## Hydrophobic metabolites in raw yellow soybean (Glycine max) seeds

Dry yellow soybeans from grocery stores were freeze-dried and ground to powder without cooking. Non-polar compounds were measured by reversed-phase liquid chromatography–mass spectrometry in positive ion mode. Soybeans are a rich source of isoflavones, plant phenolics with weak estrogen-like activity.

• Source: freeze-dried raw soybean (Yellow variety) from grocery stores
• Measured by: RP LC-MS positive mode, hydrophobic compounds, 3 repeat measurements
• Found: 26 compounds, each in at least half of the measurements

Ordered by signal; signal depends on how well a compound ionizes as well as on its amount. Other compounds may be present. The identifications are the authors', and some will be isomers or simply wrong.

• gamma-Tocopherol or beta-Tocopherol
• Genistein
• Glycitein
• delta-Tocopherol
• PA 18:2_18:2 (tentative)
• PA 16:0_18:2 (tentative)
• Palmitoyl ethanolamide
• PG 16:0_18:2
• PA 18:2_18:3 (tentative)
• PA 18:1_18:2 (tentative)
• beta-Sitosterol
• 13-HODE or 9-HODE
• Linolenoyl ethanolamide
• PA 16:0_18:3 (tentative)
• Sphingadienine
• Campesterol
• DGDG 18:2/18:3 (tentative)
• Dehydrophytosphingosine (tentative)
• PA 16:0_18:1
• Stigmastadienone
• Stigmasterol
• LPA 16:0
• PG 18:0_18:2 (tentative)
• PG 16:0_18:1
• LPA 18:3 (tentative) | found in 2 of 3
• Heme

Gamma- or beta-tocopherol and delta-tocopherol are prominent, which matches the tocopherol pattern known for soybean oil. The isoflavones genistein and glycitein are also among the strongest signals. N-acylethanolamines such as palmitoyl and linolenoyl ethanolamide are detected, and these are known constituents of dry seeds.